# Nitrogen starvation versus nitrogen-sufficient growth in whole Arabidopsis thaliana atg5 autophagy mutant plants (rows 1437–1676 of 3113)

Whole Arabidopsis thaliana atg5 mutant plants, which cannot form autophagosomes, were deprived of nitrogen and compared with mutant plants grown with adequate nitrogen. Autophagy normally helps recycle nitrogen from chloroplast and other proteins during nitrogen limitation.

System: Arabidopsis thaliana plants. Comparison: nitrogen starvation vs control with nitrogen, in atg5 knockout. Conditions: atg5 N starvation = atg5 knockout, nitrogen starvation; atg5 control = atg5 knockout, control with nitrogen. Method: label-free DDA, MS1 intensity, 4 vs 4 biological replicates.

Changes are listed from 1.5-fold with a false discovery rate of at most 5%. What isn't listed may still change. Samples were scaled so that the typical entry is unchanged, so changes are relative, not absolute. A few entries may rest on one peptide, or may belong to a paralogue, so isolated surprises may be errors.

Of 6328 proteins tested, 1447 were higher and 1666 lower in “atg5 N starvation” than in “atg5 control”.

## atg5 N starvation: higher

| Gene | Protein name | Fold |
| --- | --- | --- |
| GSTL1 | Glutathione S-transferase L1 | 2.3x |
| At2g38180 | GDSL esterase/lipase At2g38180 | 2.3x |
| COX1 | Cytochrome c oxidase subunit 1 | 2.3x |
| At3g45740 | Hydrolase family protein / HAD-superfamily protein | 2.3x |
| AT5G42090.1 |  | 2.3x |
| BBR | E3 ubiquitin ligase BIG BROTHER-related | 2.3x |
| SBT1.4 | Subtilisin-like protease SBT1.4 | 2.3x |
| At3g60450 | Phosphoglycerate mutase family protein | 2.3x |
| TET3 | Tetraspanin-3 | 2.3x |
| NIT3 | Nitrilase 3 | 2.3x |
| At2g31710 | Vacuolar ATPase assembly integral membrane protein VMA21 homolog | 2.3x |
| SYD | Chromatin structure-remodeling complex protein SYD | 2.3x |
| TENA_E | Bifunctional TENA-E protein | 2.3x |
| RRA3 | Arabinosyltransferase RRA3 | 2.2x |
| At3g07010 | Probable pectate lyase 8 | 2.2x |
| At1g26300 | BSD domain-containing protein | 2.2x |
| TOL1 | TOM1-like protein 1 | 2.2x |
| AT1G06460.1 | ALPHA-CRYSTALLIN DOMAIN 31.2, alpha-crystallin domain 32.1 | 2.2x |
| AT4G16330.2 |  | 2.2x |
| SUS1 | Sucrose synthase 1 | 2.2x |
| ARGAH1 | Arginase 1, mitochondrial | 2.2x |
| At3g51660 | MIF/D-DT-like 3 | 2.2x |
| At1g53345 | DHHA1 domain protein | 2.2x |
| DEK2 | DEK domain-containing chromatin-associated protein 2 | 2.2x |
| GLU2 | Ferredoxin-dependent glutamate synthase 2, chloroplastic | 2.2x |
| YLS8 | Thioredoxin-like protein YLS8 | 2.2x |
| At4g15790 | Uncharacterized protein | 2.2x |
| AT2G26740.1 | soluble epoxide hydrolase | 2.2x |
| GC6 | Golgin candidate 6 | 2.2x |
| RABG3E | Ras-related protein RABG3e | 2.2x |
| At2g39650 | At2g39650 | 2.2x |
| At1g63010 | SPX domain-containing membrane protein At1g63010 | 2.2x |
| SPS1 | Sucrose-phosphate synthase 1 | 2.2x |
| At3g50520 | Phosphoglycerate mutase-like protein 4 | 2.2x |
| HIPP25 | Heavy metal-associated isoprenylated plant protein 25 | 2.2x |
| TFCB | Tubulin-folding cofactor B | 2.2x |
| At2g20010 | Gls protein (DUF810) | 2.2x |
| NFD3 | Small ribosomal subunit protein uS11m | 2.2x |
| SUVH1 | Histone-lysine N-methyltransferase, H3 lysine-9 specific SUVH1 | 2.2x |
| XI-K | Myosin-17 | 2.2x |
| At1g69340 | (thale cress) hypothetical protein | 2.2x |
| VAMP713 | Vesicle-associated membrane protein 713 | 2.2x |
| At2g44790 | Uclacyanin-2 | 2.2x |
| BGLU26 | Beta-glucosidase 26, peroxisomal | 2.2x |
| MED33B | Mediator of RNA polymerase II transcription subunit 33B | 2.2x |
| At3g25400 | dCTP pyrophosphatase 1 | 2.2x |
| VIPP1 | Membrane-associated protein VIPP1, chloroplastic | 2.2x |
| RABG3A | Ras-related protein RABG3a | 2.2x |
| GAD1 | Glutamate decarboxylase 1 | 2.2x |
| LPPG | Lipid phosphate phosphatase gamma | 2.2x |
| SH3P1 | SH3 domain-containing protein 1 | 2.2x |
| NBR1 | Protein NBR1 homolog | 2.2x |
| DSK2B | Ubiquitin domain-containing protein DSK2b | 2.1x |
| ACC1 | Acetyl-CoA carboxylase 1 | 2.1x |
| At5g56260 | Putative 4-hydroxy-4-methyl-2-oxoglutarate aldolase 3 | 2.1x |
| At2g20960 | PEARLI 4 protein | 2.1x |
| PCK1 | Phosphoenolpyruvate carboxykinase (ATP) 1 | 2.1x |
| TIL | Temperature-induced lipocalin-1 | 2.1x |
| CYTB5-D | Cytochrome B5 isoform D | 2.1x |
| JAL10 | Jacalin-related lectin 10 | 2.1x |
| At1g64710 | Alcohol dehydrogenase-like 4 | 2.1x |
| At2g04650 | KONJAC 2 | 2.1x |
| At1g06550 | 3-hydroxyisobutyryl-CoA hydrolase-like protein 5 | 2.1x |
| KAI2 | Probable esterase KAI2 | 2.1x |
| At3g19240 | DEFECTIVE EMBRYO AND MERISTEMS 2 | 2.1x |
| At1g55450 | S-adenosyl-L-methionine-dependent methyltransferases superfamily protein | 2.1x |
| DGK5 | Diacylglycerol kinase 5 | 2.1x |
| RGLG1 | E3 ubiquitin-protein ligase RGLG1 | 2.1x |
| At1g07990 | Uncharacterized protein At1g07990 | 2.1x |
| MDAR2 | Monodehydroascorbate reductase 2 | 2.1x |
| FLS5 | Probable flavonol synthase 5 | 2.1x |
| SNX2A | Sorting nexin 2A | 2.1x |
| OTU1 | OVARIAN TUMOR DOMAIN-containing deubiquitinating enzyme 1 | 2.1x |
| LBD41 | LOB domain-containing protein 41 | 2.1x |
| PMAT1 | Phenolic glucoside malonyltransferase 1 | 2.1x |
| GLX2-4 | Probable hydroxyacylglutathione hydrolase 2, chloroplastic | 2.1x |
| SSL5 | Protein STRICTOSIDINE SYNTHASE-LIKE 5 | 2.1x |
| At3g23600 | Dienelactone hydrolase domain-containing protein | 2.1x |
| PIRL1 | Plant intracellular Ras-group-related LRR protein 1 | 2.1x |
| NTR2 | Thioredoxin reductase 2 | 2.1x |
| CYP74A | Allene oxide synthase, chloroplastic | 2.1x |
| At1g05150 | Uncharacterized TPR repeat-containing protein At1g05150 | 2.1x |
| UGT71C5 | UDP-glycosyltransferase 71C5 | 2.1x |
| TUBB1 | Tubulin beta-1 chain | 2.1x |
| ASPG1 | Protein ASPARTIC PROTEASE IN GUARD CELL 1 | 2.1x |
| At2g34357 | ARM repeat superfamily protein | 2.1x |
| At5g51830 | Probable fructokinase-7 | 2.1x |
| At3g51250 | Senescence/dehydration-associated protein At3g51250 | 2.1x |
| At2g32240 | PAMP-INDUCED COILED COIL | 2.1x |
| PUX13 | Plant UBX domain-containing protein 13 | 2.1x |
| At3g51890 | Clathrin light chain 3 | 2.1x |
| At1g26690 | Transmembrane emp24 domain-containing protein p24delta9 | 2.1x |
| NUDT7 | Nudix hydrolase 7 | 2.1x |
| PUX10 | Plant UBX domain-containing protein 10 | 2.1x |
| BPA1 | Binding partner of ACD11 1 | 2.1x |
| AT1G32340.1 | NDR1/HIN1-like 8 | 2.1x |
| MSD2 | Superoxide dismutase [Mn] 2, mitochondrial | 2.1x |
| At1g07480 | Uncharacterized protein | 2.1x |
| PAT | Bifunctional aspartate aminotransferase and glutamate/aspartate-prephenate aminotransferase | 2.1x |
| GSTF7 | Glutathione S-transferase F7 | 2.1x |
| At5g11500 | NFACT RNA-binding domain-containing protein | 2.1x |
| PRA1D | PRA1 family protein D | 2.1x |
| APUM5 | Pumilio homolog 5 | 2.1x |
| ATG8I | Autophagy-related protein 8i | 2.1x |
| PLC7 | Phosphoinositide phospholipase C 7 | 2.1x |
| At2g35900 | Mal d 1-associated protein | 2.1x |
| AIH | Agmatine deiminase | 2.1x |
| BGLU25 | Probable inactive beta-glucosidase 25 | 2.1x |
| TNO1 | Trans-Golgi network-localized SYP41-interacting protein 1 | 2.1x |
| GAT1 | Thioredoxin M3, chloroplastic | 2.1x |
| SBT3.5 | Subtilisin-like protease SBT3.5 | 2.1x |
| At3g48140 | (thale cress) hypothetical protein | 2.1x |
| NIC2 | Nicotinamidase 2 | 2.1x |
| ARGAH2 | Arginase 2, chloroplastic/mitochondrial | 2.1x |
| AEL1 | Protein AE7-like 1 | 2.1x |
| NQR | NADPH:quinone oxidoreductase | 2.1x |
| JAL35 | Jacalin-related lectin 35 | 2.1x |
| At5g27430 | Signal peptidase complex subunit 3B | 2.1x |
| AHL19 | AT-hook motif nuclear-localized protein 19 | 2x |
| HGO | Homogentisate 1,2-dioxygenase | 2x |

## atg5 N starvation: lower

| Gene | Protein name | Fold |
| --- | --- | --- |
| CPEFG | Elongation factor G, chloroplastic | 3.4x |
| RAF1.1 | Rubisco accumulation factor 1.1, chloroplastic | 3.4x |
| At5g11240 | Nuclear Glucose-responsive WD40 protein1, GLUCOSE HYPERSENSITIVE 40 | 3.4x |
| CLMP1 | Protein CLMP1 | 3.4x |
| FLN1 | Fructokinase-like 1, chloroplastic | 3.4x |
| RPL15 | Large ribosomal subunit protein uL15c | 3.4x |
| SMC1 | Structural maintenance of chromosomes protein 1 | 3.4x |
| AT1G67630.1 | DNA polymerase alpha 2, EMBRYO DEFECTIVE 2814 | 3.4x |
| NOF1 | Protein NUCLEOLAR FACTOR 1 | 3.4x |
| PRXQ | Peroxiredoxin Q, chloroplastic | 3.3x |
| At4g30330 | PORCUPINE LIKE, Sm protein E2 | 3.3x |
| JMJ30 | Lysine-specific demethylase JMJ30 | 3.3x |
| FBA2 | Fructose-bisphosphate aldolase 2, chloroplastic | 3.3x |
| PCK2 | Phosphoenolpyruvate carboxykinase (ATP) 2 | 3.3x |
| FD2 | Ferredoxin-2, chloroplastic | 3.3x |
| AT1G03220.1 | secreted aspartic protease 2 | 3.3x |
| ARL8D | ADP-ribosylation factor-like protein 8d | 3.3x |
| S-ACP-DES4 | Stearoyl-[acyl-carrier-protein] 9-desaturase 4, chloroplastic | 3.3x |
| BSD2 | Protein BUNDLE SHEATH DEFECTIVE 2, chloroplastic | 3.3x |
| AKHSDH2 | Bifunctional aspartokinase/homoserine dehydrogenase 2, chloroplastic | 3.3x |
| ATJ13 | Chaperone protein dnaJ 13 | 3.3x |
| LTP5 | Non-specific lipid-transfer protein 5 | 3.3x |
| At3g20820 | Leucine-rich repeat-containing N-terminal plant-type domain-containing protein | 3.3x |
| CPN60B1 | Chaperonin 60 subunit beta 1, chloroplastic | 3.3x |
| At1g19880 | PLASTICITY OF ROSETTE TO NITROGEN 1 | 3.3x |
| RPS1 | Small ribosomal subunit protein bS1c | 3.3x |
| TIC22L | Protein TIC 22-like, chloroplastic | 3.3x |
| SBE3 | 1,4-alpha-glucan-branching enzyme 3, chloroplastic/amyloplastic | 3.3x |
| SQD1 | UDP-sulfoquinovose synthase, chloroplastic | 3.3x |
| At4g23050 | non-specific serine/threonine protein kinase | 3.3x |
| At1g60990 | Putative transferase At1g60990, chloroplastic | 3.3x |
| SF1 | Splicing factor-like protein 1 | 3.2x |
| REC1 | Protein REDUCED CHLOROPLAST COVERAGE 1 | 3.2x |
| At5g02050 | At5g02050 | 3.2x |
| At5g02160 | FtsH5 Interacting Protein | 3.2x |
| At5g15760 | Small ribosomal subunit protein cS23y | 3.2x |
| GATA | Glutamyl-tRNA(Gln) amidotransferase subunit A, chloroplastic/mitochondrial | 3.2x |
| CAX1 | Vacuolar cation/proton exchanger 1 | 3.2x |
| PSBP2 | Putative oxygen-evolving enhancer protein 2-2 | 3.2x |
| PRP40A | Pre-mRNA-processing protein 40A | 3.2x |
| VCL1 | Protein VACUOLELESS1 | 3.2x |
| RPE | Ribulose-5-phosphate-3-epimerase, chloroplastic | 3.2x |
| SCPL26 | Serine carboxypeptidase-like 26 | 3.2x |
| rps14 | Small ribosomal subunit protein uS14c | 3.2x |
| CPN60A1 | Chaperonin 60 subunit alpha 1, chloroplastic | 3.2x |
| At3g09250 | Nuclear transport factor 2 (NTF2) family protein | 3.2x |
| CFIS2 | Pre-mRNA cleavage factor Im 25 kDa subunit 2 | 3.1x |
| At5g53860 | ANGULATA 7, EMBRYO DEFECTIVE 2737, EMBRYO DEFECTIVE 64 | 3.1x |
| RMR4 | Receptor homology region, transmembrane domain- and RING domain-containing protein 4 | 3.1x |
| FAB2 | Stearoyl-[acyl-carrier-protein] 9-desaturase 7, chloroplastic | 3.1x |
| CPSF100 | Cleavage and polyadenylation specificity factor subunit 2 | 3.1x |
| At5g56730 | Zinc protease PQQL-like | 3.1x |
| AT5G47420.1 | Protein Associated With Hrd1-2 | 3.1x |
| At2g23390 | Uncharacterized protein | 3.1x |
| At1g70820 | phosphoglucomutase (alpha-D-glucose-1,6-bisphosphate-dependent) | 3.1x |
| At4g25300 | SRG1-like protein | 3.1x |
| AT5G47680.1 | tRNA modification 10 | 3.1x |
| MORF2 | Multiple organellar RNA editing factor 2, chloroplastic | 3.1x |
| JMJ31 | Lysine-specific demethylase JMJ31 | 3.1x |
| PER16 | Peroxidase 16 | 3.1x |
| KCS8 | 3-ketoacyl-CoA synthase 8 | 3.1x |
| At4g32130 | ER membrane protein complex subunit 7 homolog | 3.1x |
| EMB1796 | Pentatricopeptide repeat-containing protein At3g49240, mitochondrial | 3.1x |
| CHR17 | ISWI chromatin-remodeling complex ATPase CHR17 | 3.1x |
| RPS16-1 | Small ribosomal subunit protein bS16cy | 3.1x |
| PSA2 | Protein PHOTOSYSTEM I ASSEMBLY 2, chloroplastic | 3.1x |
| UTR3 | UDP-galactose/UDP-glucose transporter 3 | 3.1x |
| At3g49601 | Pre-mRNA-splicing factor | 3.1x |
| SPP | Stromal processing peptidase, chloroplastic | 3.1x |
| CPX1 | Coproporphyrinogen-III oxidase 1, chloroplastic | 3.1x |
| GAUT3 | Probable galacturonosyltransferase 3 | 3x |
| At5g14260 | Uncharacterized protein At5g14260 | 3x |
| RPL9 | Large ribosomal subunit protein bL9c | 3x |
| At5g39590 | oxidation resistance 5 | 3x |
| At2g25240 | Serpin-Z10 | 3x |
| PHB4 | Prohibitin-4, mitochondrial | 3x |
| THF1 | Protein THYLAKOID FORMATION 1, chloroplastic | 3x |
| RBCX2 | Chaperonin-like RbcX protein 2, chloroplastic | 3x |
| AT5G08050.1 |  | 3x |
| At3g06530 | Uncharacterized protein At3g06530 | 3x |
| At3g51730 | Pulmonary surfactant-associated protein B | 3x |
| PDX11 | Pyridoxal 5'-phosphate synthase subunit PDX1.1 | 3x |
| AT4G22010.1 | SKU5 similar 4 | 3x |
| CAR8 | Protein C2-DOMAIN ABA-RELATED 8 | 3x |
| NIFU2 | NifU-like protein 2, chloroplastic | 3x |
| At1g05430 | Uncharacterized protein At1g05430 | 3x |
| TPS8 | Probable alpha,alpha-trehalose-phosphate synthase [UDP-forming] 8 | 3x |
| GRXS14 | Monothiol glutaredoxin-S14, chloroplastic | 3x |
| IQD31 | Protein IQ-DOMAIN 31 | 3x |
| LHCA4 | Chlorophyll a-b binding protein 4, chloroplastic | 3x |
| RIBA1 | Bifunctional riboflavin biosynthesis protein RIBA 1, chloroplastic | 3x |
| At3g15360 | Thioredoxin M4, chloroplastic | 3x |
| AT5G36700.1 | 2-phosphoglycolate phosphatase 1 | 3x |
| ETFQO | Electron transfer flavoprotein-ubiquinone oxidoreductase, mitochondrial | 3x |
| CYP21-3 | Peptidyl-prolyl cis-trans isomerase CYP21-3, mitochondrial | 3x |
| At5g23390 | AT5g23390/T32G24_2 | 3x |
| At3g52155 | Uncharacterized protein At3g52155, chloroplastic | 3x |
| At2g31240 | Putative kinesin light chain | 3x |
| At4g24350 | Phosphorylase superfamily protein | 2.9x |
| FIB2 | rRNA 2'-O-methyltransferase fibrillarin 2 | 2.9x |
| ARI7 | Probable E3 ubiquitin-protein ligase ARI7 | 2.9x |
| CRR7 | Protein CHLORORESPIRATORY REDUCTION 7, chloroplastic | 2.9x |
| AT1G49670.2 |  | 2.9x |
| At2g39670 | Radical SAM superfamily protein | 2.9x |
| At1g32060 | Phosphoribulokinase, chloroplastic | 2.9x |
| At3g59500 | Integral membrane HRF1 family protein | 2.9x |
| LFNR1 | Ferredoxin--NADP reductase, leaf isozyme 1, chloroplastic | 2.9x |
| VPS2.1 | Vacuolar protein sorting-associated protein 2 homolog 1 | 2.9x |
| At3g56460 | Enoyl reductase (ER) domain-containing protein | 2.9x |
| At3g59480 | Probable fructokinase-4 | 2.9x |
| SHM1 | Serine hydroxymethyltransferase 1, mitochondrial | 2.9x |
| GASA14 | Gibberellin-regulated protein 14 | 2.9x |
| HIRD11 | Dehydrin HIRD11 | 2.9x |
| CBSX1 | CBS domain-containing protein CBSX1, chloroplastic | 2.9x |
| At5g12940 | Leucine-rich repeat-containing N-terminal plant-type domain-containing protein | 2.9x |
| At3g13677 | Uncharacterized protein | 2.9x |
| At2g17695 | UPF0548 protein At2g17695 | 2.9x |
| rpl14 | Large ribosomal subunit protein uL14c | 2.8x |
| PER45 | Peroxidase 45 | 2.8x |
| PIP2-4 | Probable aquaporin PIP2-4 | 2.8x |